# pup (Prokaryotic ubiquitin-like protein Pup) in Mycobacterium tuberculosis

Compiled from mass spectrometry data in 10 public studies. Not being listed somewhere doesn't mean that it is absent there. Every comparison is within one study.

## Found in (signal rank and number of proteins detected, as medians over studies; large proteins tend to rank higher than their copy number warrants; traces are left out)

• cultured cells — no. 610 of 2100 (10 studies, middle half 300 to 950)

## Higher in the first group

• acid stress pH 4.5 vs pH 6.5 — cell lysate of Mycobacterium tuberculosis clinical isolate S169 cultures — 2x (n=3)
• streptomycin and telaprevir vs streptomycin alone — culture supernatant of Mycobacterium tuberculosis — 1.6x (n=3)